Phosphatidylinositol glycan anchor biosynthesis, class S (pigs), Danio rerio [I3ISB5]

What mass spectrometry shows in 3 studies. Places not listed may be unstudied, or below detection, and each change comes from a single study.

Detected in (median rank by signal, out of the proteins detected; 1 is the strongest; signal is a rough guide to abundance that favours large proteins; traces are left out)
larval trunk  #2400 of 5700 (1 study)
sperm  #2600 of 4700 (1 study)
PAC2 cells  #3100 of 6400 (1 study)